## nsy-1, Mitogen-activated protein kinase kinase kinase nsy-1, Caenorhabditis elegans

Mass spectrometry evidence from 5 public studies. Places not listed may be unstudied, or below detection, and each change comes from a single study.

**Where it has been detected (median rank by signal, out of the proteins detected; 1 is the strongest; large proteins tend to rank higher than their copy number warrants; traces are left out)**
young adult | #2900 of 5200 (2 studies, 2500 to 3400)
L4 larva | #3700 of 6000 (1 study)
whole animal | #4000 of 6000 (1 study)

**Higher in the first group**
whole Caenorhabditis elegans worms | ufd-3 mutant vs wild type | 1.7× (n=3)

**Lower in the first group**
whole L1 larvae of Caenorhabditis elegans (wild type N2) | UV-B (60 mJ/cm2, 6 h) vs mock treatment | 1.5× (n=5)
whole L1 larvae of Caenorhabditis elegans lin-52(n771) mutants | UV-B (60 mJ/cm2, 6 h) vs mock treatment | 1.6× (n=5)
1-day-old adult Caenorhabditis elegans wild-type worms | cisplatin (300 ug/ml, 6 h) vs untreated | 1.3× (n=4)